## Homo sapiens 14-3-3 protein epsilon (YWHAE) [P62258] (entries 1 to 256 of 1538)

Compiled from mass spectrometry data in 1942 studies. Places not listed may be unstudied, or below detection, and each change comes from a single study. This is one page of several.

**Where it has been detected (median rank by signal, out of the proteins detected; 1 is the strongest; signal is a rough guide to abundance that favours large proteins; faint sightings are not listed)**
- colon cancer cells | no. 1 of 6100 (1 study)
- 143B cells | no. 2 of 4500 (1 study)
- A375R cells | no. 3 of 5600 (1 study)
- patient-derived tumoroids | no. 4 of 6600 (1 study)
- mammary xenograft tumor (Homo sapiens with Mus musculus) | no. 12 of 8100 (1 study)
- iPSC-derived dopaminergic neurons | no. 14 of 8800 (1 study)
- middle temporal gyrus | no. 10 of 3200 (1 study)
- NBL-S cells | no. 11 of 3900 (1 study)
- HCT-15 cells | no. 14 of 5900 (2 studies, 12 to 17)
- sensorimotor cortex | no. 11 of 3200 (1 study)
- alveolar type 2 epithelial cells | no. 10 of 2600 (1 study)
- WaGa cells (Homo sapiens with Merkel cell polyomavirus) | no. 14 of 4200 (1 study)
- NLF cells | no. 13 of 3600 (1 study)
- LNCaP AI cells | no. 18 of 6700 (1 study)
- differentiated neural progenitor cells | no. 17 of 5900 (1 study)
- MKL-1 cells (Homo sapiens with Merkel cell polyomavirus) | no. 14 of 3900 (1 study)
- HMEC-1 cells | no. 13 of 3300 (1 study)
- LGG275 astrocytoma cells | no. 18 of 5300 (1 study)
- stem cell-derived islets | no. 17 of 4700 (1 study)
- Ewing sarcoma cells | no. 23 of 7300 (1 study)
- COR-L24 cells | no. 25 of 8500 (1 study)
- neural stem cell spheroids | no. 14 of 2600 (1 study)
- Flp-In 293 cells | no. 24 of 7700 (1 study)
- AC16 cells | no. 23 of 6500 (2 studies, 1 to 45)
- A1847 cells | no. 19 of 4400 (1 study)
- transplanted colon organoids | no. 20 of 4700 (1 study)
- MDA-MB-436 cells | no. 12 of 1600 (1 study)
- HEK293 Flp-In cells | no. 28 of 8400 (1 study)
- neural progenitor cells | no. 21 of 4700 (4 studies, 8 to 45)
- neural stem cells | no. 28 of 8400 (2 studies, 19 to 37)
- OVCAR-8 cells | no. 24 of 6000 (3 studies, 17 to 79)
- colon goblet cells | no. 26 of 6800 (1 study)
- brain organoids (Homo sapiens with Oropouche virus) | no. 23 of 5200 (1 study)
- B-ALL cells | no. 14 of 1800 (1 study)
- iPSC-derived midbrain progenitor cells | no. 27 of 6700 (1 study)
- LN-18 cells | no. 16 of 2300 (1 study)
- SET-2 cells | no. 26 of 5900 (1 study)
- cancer cell lines | no. 29 of 7300 (1 study)
- RS4;11 cells | no. 26 of 5800 (1 study)
- PNT1A cells | no. 25 of 5300 (1 study)
- cortical organoids | no. 24 of 4800 (5 studies, 10 to 110)
- PeTa cells | no. 21 of 3700 (1 study)
- OECM-1 cells | no. 29 of 6700 (1 study)
- T-REx-293 cells | no. 31 of 7100 (2 studies, 17 to 45)
- Caco-2 cells | no. 25 of 4500 (7 studies, 15 to 83)
- dorsolateral prefrontal cortex | no. 20 of 2800 (1 study)
- NCI-H660 cells | no. 37 of 9500 (1 study)
- NALM-6 cells | no. 35 of 8100 (1 study)
- Ewing sarcoma xenograft tumors (Homo sapiens with Mus musculus) | no. 29 of 5600 (1 study)
- bone marrow mesenchymal progenitor cells | no. 23 of 3500 (1 study)
- Huh7 xenograft tumor (Homo sapiens with Mus musculus) | no. 26 of 4400 (1 study)
- BeWo b30 cells | no. 25 of 4000 (1 study)
- Merkel cell carcinoma xenograft tumor (Homo sapiens with Mus musculus) | no. 41 of 11000 (1 study)
- HMy2.C1R cells | no. 35 of 7700 (1 study)
- TT cells | no. 36 of 8100 (1 study)
- KM12SM cells | no. 33 of 6700 (1 study)
- iPSC-derived neuronal cells | no. 36 of 7600 (1 study)
- KBM-7 cells | no. 36 of 7500 (1 study)
- EOL-1 cells | no. 32 of 5900 (1 study)
- HaCaT cells (Homo sapiens with Human alphaherpesvirus 1) | no. 32 of 5800 (1 study)
- limbal epithelial stem cells | no. 27 of 4100 (1 study)
- olfactory bulb | no. 24 of 3000 (2 studies, 17 to 30)
- SK-BR-3 cells | no. 32 of 5600 (3 studies, 30 to 560)
- SiHa cells (Homo sapiens with Human papillomavirus type 16) | no. 27 of 3900 (1 study)
- SH-SY5Y cells | no. 36 of 7100 (16 studies, middle half 26 to 68)
- colorectal cancer organoids | no. 30 of 4600 (4 studies, 13 to 59)
- A673 cells | no. 34 of 5900 (2 studies, 32 to 35)
- SW620 cells | no. 31 of 5000 (6 studies, 19 to 44)
- OCI-AML3 cells | no. 29 of 4300 (3 studies, 23 to 50)
- lung microvascular endothelial cells | no. 30 of 4600 (1 study)
- HEK293 cells | no. 32 of 5300 (54 studies, middle half 21 to 54)
- iPSC-derived neurons | no. 37 of 6800 (6 studies, 10 to 220)
- ovarian tumor | no. 39 of 7300 (3 studies, 19 to 84)
- frontal lobe | no. 25 of 3000 (1 study)
- triple-negative breast cancer cells | no. 22 of 2300 (1 study)
- BT-549 cells | no. 36 of 5900 (4 studies, 13 to 71)
- skeletal muscle organoids | no. 14 of 920 (1 study)
- A431/CCKBR cells | no. 28 of 3500 (1 study)
- iPSC-derived retinal pigment epithelium | no. 41 of 7600 (1 study)
- RERF-LC-KJ cells | no. 27 of 3300 (1 study)
- SD-1 cells | no. 36 of 5700 (1 study)
- high-grade glioma | no. 28 of 3500 (2 studies, 23 to 33)
- HUVEC-CS cells | no. 37 of 5900 (1 study)
- induced neurons | no. 37 of 5900 (5 studies, 22 to 240)
- articular chondrocytes | no. 32 of 4000 (2 studies, 31 to 32)
- ChiPS4 cells | no. 31 of 3900 (1 study)
- pluripotent stem cell-derived neurons | no. 32 of 4100 (1 study)
- nasal epithelium ALI culture (Homo sapiens with Severe acute respiratory syndrome coronavirus 2) | no. 33 of 4300 (1 study)
- HCC827 cells | no. 34 of 4500 (2 studies, 28 to 40)
- OPM-2 cells | no. 46 of 8100 (1 study)
- colon organoids | no. 30 of 3300 (3 studies, 26 to 79)
- nasal epithelium ALI culture | no. 34 of 4300 (1 study)
- tumor pericytes | no. 39 of 5600 (1 study)
- imBMEP-A cells | no. 31 of 3500 (1 study)
- stem cell-derived cardiomyocyte aggregates | no. 33 of 4000 (1 study)
- SU-DIPGXIII cells | no. 27 of 2600 (1 study)
- iPSC-derived myoblasts | no. 40 of 5700 (1 study)
- A549-ACE2 cells | no. 40 of 5700 (3 studies, 25 to 55)
- NCI-H1568 cells | no. 45 of 7200 (1 study)
- entorhinal cortex | no. 37 of 4800 (1 study)
- VCaP cells | no. 42 of 6300 (2 studies, 42 to 43)
- jejunal enteroids | no. 44 of 6700 (1 study)
- MFM223 and MDA-MB-231 cells | no. 45 of 6900 (1 study)
- adipose-derived stem cells | no. 30 of 3100 (1 study)
- epithelial cells | no. 29 of 2900 (1 study)
- A549-ACE2 cells (Homo sapiens with Severe acute respiratory syndrome-related coronavirus) | no. 41 of 5700 (1 study)
- SK-MEL-2 cells | no. 44 of 6600 (1 study)
- dentate gyrus | no. 38 of 4900 (1 study)
- NT2-D1 cells | no. 38 of 4800 (1 study)
- Expi293F cells | no. 32 of 3400 (1 study)
- 293T cells (Homo sapiens with Severe acute respiratory syndrome coronavirus 2) | no. 48 of 7600 (1 study)
- prostate cancer organoids | no. 47 of 7100 (1 study)
- KGN cells | no. 36 of 4100 (3 studies, 31 to 110)
- naive pluripotent stem cells | no. 37 of 4300 (1 study)
- BT-20 cells | no. 44 of 6000 (2 studies, 42 to 46)
- NCI-H2030 cells | no. 42 of 5600 (2 studies, 39 to 46)
- liver sinusoidal endothelial cells | no. 47 of 6800 (1 study)
- anterior lens capsule | no. 42 of 5500 (1 study)
- dermal lymphatic endothelial cells | no. 39 of 4600 (1 study)
- 293T cells | no. 42 of 5400 (2 studies, 32 to 52)
- HEK293A cells | no. 38 of 4400 (1 study)
- lentoid bodies | no. 54 of 8700 (1 study)
- SK-HEP-1 cells | no. 35 of 3600 (1 study)
- A375 cells | no. 43 of 5500 (15 studies, middle half 34 to 64)
- HEK293T cells | no. 41 of 4900 (49 studies, middle half 26 to 72)
- hematopoietic stem cells | no. 35 of 3500 (1 study)
- fibroblasts (Homo sapiens with Murine respirovirus) | no. 51 of 7300 (1 study)
- A549-ACE2 cells (Homo sapiens with Severe acute respiratory syndrome coronavirus 2) | no. 45 of 5700 (3 studies, 27 to 49)
- circulating osteoprogenitor cells | no. 32 of 2900 (1 study)
- cerebral organoids | no. 44 of 5400 (9 studies, middle half 20 to 75)
- LPS141 cells | no. 49 of 6600 (1 study)
- LX-2 cells | no. 52 of 7300 (2 studies, 16 to 87)
- endometrium | no. 38 of 4000 (1 study)
- IMR-32 cells | no. 34 of 3200 (1 study)
- PL-21 cells | no. 46 of 5700 (1 study)
- KM12L4a cells | no. 46 of 5600 (1 study)
- temporal cortex | no. 42 of 4800 (2 studies, 14 to 71)
- mobilized peripheral blood CD34+ cells | no. 56 of 8300 (1 study)
- enteroids | no. 49 of 6300 (1 study)
- lymphoma cell lines | no. 59 of 9100 (1 study)
- medulloblastoma | no. 54 of 7700 (2 studies, 29 to 80)
- MIA PaCa-2 cells | no. 45 of 5100 (13 studies, middle half 38 to 79)
- LS180 cells | no. 66 of 11000 (1 study)
- HAP1 cells | no. 53 of 7000 (11 studies, middle half 32 to 96)
- pancreatic neuroendocrine neoplasm | no. 53 of 7000 (1 study)
- Purkinje cells | no. 37 of 3400 (1 study)
- MKN cells | no. 30 of 2200 (1 study)
- H9 embryonic stem cells | no. 43 of 4600 (1 study)
- urothelial cells | no. 56 of 7500 (1 study)
- intestinal epithelial cell monolayers | no. 48 of 5500 (1 study)
- SQ20B cells | no. 37 of 3200 (1 study)
- UT-7 cells | no. 50 of 5900 (1 study)
- HCCLM3 cells | no. 50 of 5800 (1 study)
- HEL92.1.7 cells | no. 50 of 5800 (1 study)
- H441 cells | no. 57 of 7600 (3 studies, 54 to 240)
- QH cells | no. 39 of 3500 (1 study)
- Jurkat cells | no. 47 of 5000 (20 studies, middle half 38 to 63)
- LP-1 cells | no. 60 of 8100 (1 study)
- dental pulp stem cells | no. 44 of 4400 (1 study)
- KM12C cells | no. 55 of 6800 (1 study)
- urothelial cells (Homo sapiens with BK polyomavirus) | no. 58 of 7500 (1 study)
- JeKo-1 cells | no. 50 of 5500 (1 study)
- Huh-7 Lunet cells | no. 35 of 2700 (1 study)
- kidney tubular epithelial cells | no. 65 of 9200 (1 study)
- H1299 cells | no. 58 of 7300 (3 studies, 48 to 130)
- teratoma | no. 40 of 3400 (1 study)
- pancreatic duct-like organoids | no. 50 of 5200 (2 studies, 46 to 53)
- gastric cancer cell lines | no. 60 of 7500 (1 study)
- ABC-1 cells | no. 40 of 3300 (1 study)
- cardiac microtissue | no. 40 of 3300 (1 study)
- testis | no. 44 of 3900 (2 studies, 37 to 50)
- temporal lobe | no. 43 of 3800 (1 study)
- iPSC-derived cardiac cells | no. 58 of 6800 (1 study)
- T47D cells | no. 46 of 4300 (8 studies, middle half 26 to 84)
- hepatic progenitor cells | no. 41 of 3400 (1 study)
- brown adipocytes | no. 39 of 3100 (1 study)
- Caco-2 cells (Homo sapiens with Severe acute respiratory syndrome coronavirus 2) | no. 50 of 5100 (4 studies, 34 to 96)
- hTERT RPE-1 cells | no. 60 of 7100 (3 studies, 29 to 130)
- SW480 and SW620 cells | no. 43 of 3700 (1 study)
- blastocyst | no. 54 of 5800 (1 study)
- HGEK-16 gingival keratinocytes (Homo sapiens with Aggregatibacter aphrophilus with Aggregatibacter actinomycetemcomitans) | no. 41 of 3300 (1 study)
- A549 cells (Homo sapiens with Influenza B virus) | no. 52 of 5300 (1 study)
- prefrontal cortex | no. 29 of 1600 (3 studies, 26 to 39)
- OCI-AML5 cells | no. 55 of 5900 (1 study)
- HMC3 cells | no. 64 of 8100 (2 studies, 21 to 110)
- GP2d cells | no. 57 of 6200 (1 study)
- iPSC-derived skeletal muscle cells | no. 25 of 1200 (1 study)
- kidney organoids | no. 46 of 3800 (2 studies, 44 to 47)
- ML-2 cells | no. 56 of 5800 (1 study)
- HFFF-TERT fibroblasts (Homo sapiens with human cytomegalovirus) | no. 56 of 5800 (1 study)
- MNT-1 cells | no. 56 of 5800 (2 studies, 11 to 100)
- premotor cortex | no. 45 of 3700 (1 study)
- CuFi-5 cells | no. 45 of 3700 (1 study)
- HT-1080 cells | no. 53 of 5000 (5 studies, 29 to 97)
- A-498 cells | no. 55 of 5300 (2 studies, 50 to 60)
- cerebellum | no. 46 of 3700 (5 studies, 12 to 97)
- ERα-CALUX cells | no. 52 of 4700 (1 study)
- substantia nigra | no. 43 of 3200 (4 studies, 22 to 53)
- U-87 MG cells | no. 54 of 5200 (4 studies, 30 to 220)
- retinal pigment epithelium | no. 64 of 7100 (1 study)
- medulla oblongata | no. 41 of 2900 (1 study)
- Burkitt lymphoma tumor | no. 53 of 4900 (1 study)
- HGEK-16 gingival keratinocytes (Homo sapiens with Aggregatibacter actinomycetemcomitans) | no. 44 of 3300 (1 study)
- brainstem organoids | no. 42 of 3000 (1 study)
- leukemic stem/progenitor cells | no. 68 of 7800 (1 study)
- HPAF-II cells | no. 48 of 3800 (2 studies, 34 to 61)
- SW480 cells | no. 62 of 6500 (9 studies, middle half 32 to 80)
- LOUCY cells | no. 47 of 3600 (1 study)
- metastatic pancreatic ductal adenocarcinoma tumor | no. 65 of 7000 (1 study)
- CCRF-CEM cells | no. 47 of 3600 (1 study)
- pheochromocytoma cells | no. 47 of 3600 (1 study)
- brainstem | no. 50 of 4000 (1 study)
- parietal cortex | no. 48 of 3700 (1 study)
- MDA-MB-231 cells | no. 51 of 4100 (40 studies, middle half 32 to 75)
- CA1 region of hippocampus | no. 58 of 5300 (1 study)
- CD4+ CAR-T cells | no. 57 of 5100 (1 study)
- SEM cells | no. 72 of 8100 (1 study)
- SIG-M5 cells | no. 61 of 5800 (1 study)
- ECRF24 cells | no. 46 of 3300 (1 study)
- C3A cells | no. 47 of 3400 (1 study)
- HEK293T cells (Homo sapiens with Severe acute respiratory syndrome coronavirus 2) | no. 58 of 5200 (1 study)
- HFE cells | no. 33 of 1700 (1 study)
- femoral artery | no. 49 of 3600 (1 study)
- Capan-2 cells | no. 40 of 2400 (3 studies, 34 to 68)
- cardiac organoids | no. 60 of 5200 (2 studies, 25 to 94)
- germinal vesicle oocytes | no. 64 of 6000 (1 study)
- midbrain organoids | no. 54 of 4400 (2 studies, 18 to 91)
- MDA-MB-468 cells | no. 62 of 5600 (5 studies, 50 to 470)
- ME-1 cells | no. 63 of 5800 (1 study)
- lung airway cells | no. 32 of 1500 (1 study)
- pancreatic cancer cells | no. 66 of 6300 (3 studies, 28 to 170)
- iPSC-derived neural cells | no. 76 of 8300 (1 study)
- NT2 cells | no. 66 of 6100 (2 studies, 45 to 86)
- TEX cells | no. 69 of 6800 (1 study)
- BLM cells | no. 74 of 7700 (1 study)
- Huh7 cells (Homo sapiens with Dengue virus) | no. 36 of 1800 (1 study)
- amygdala | no. 35 of 1700 (1 study)
- glioblastoma | no. 50 of 3400 (8 studies, middle half 29 to 110)
- Huh7 cells (Homo sapiens with Zika virus) | no. 36 of 1800 (1 study)
- reticulocytes | no. 29 of 1200 (1 study)
- perirhinal cortex | no. 60 of 4900 (1 study)
- MM6 cells | no. 66 of 5900 (1 study)
- DLD-1 cells | no. 53 of 3800 (9 studies, middle half 37 to 77)
- epidermis of skin equivalent | no. 52 of 3700 (1 study)
- upper respiratory tract swabs (Homo sapiens with Severe acute respiratory syndrome coronavirus 2) | no. 30 of 1200 (1 study)
- OMM2.5 cells | no. 50 of 3400 (1 study)
- cartilage chondrocytes | no. 48 of 3100 (1 study)
- SUP-T1 cells | no. 45 of 2700 (2 studies, 35 to 55)
- HLE-B3 cells | no. 59 of 4600 (1 study)
- U251 cells | no. 64 of 5400 (3 studies, 45 to 100)
- aortic smooth muscle cells | no. 63 of 5300 (1 study)
- MRC-5 cells (Homo sapiens with Simian adenovirus Y25 with Severe acute respiratory syndrome coronavirus 2) | no. 67 of 5900 (1 study)
- ACHN cells | no. 51 of 3400 (1 study)
- 2-cell embryo | no. 68 of 6100 (1 study)
- iPSC-derived podocytes | no. 51 of 3400 (1 study)
- JSQ-3 cells | no. 50 of 3300 (1 study)